**frr Ribosome-recycling factor, Bacteroides thetaiotaomicron**

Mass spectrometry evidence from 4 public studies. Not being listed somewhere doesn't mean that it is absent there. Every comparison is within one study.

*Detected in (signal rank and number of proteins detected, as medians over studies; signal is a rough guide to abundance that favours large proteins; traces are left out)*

• cultured cells — #140 of 1900 (4 studies, 73 to 310)
• cultured cells (Bacteroides thetaiotaomicron with Agathobacter rectalis) — #320 of 2000 (1 study)

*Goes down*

• Bacteroides thetaiotaomicron VPI-5482 cultures in minimal medium; egg-white protein vs glucose as sole carbon source: 2.6-fold (n=3)
• Bacteroides thetaiotaomicron VPI-5482 cultures in minimal medium; mucin vs glucose as sole carbon source: 2.2-fold (n=3)
• Bacteroides thetaiotaomicron VPI-5482 cultures in minimal medium; soy protein vs glucose as sole carbon source: 3-fold (n=3)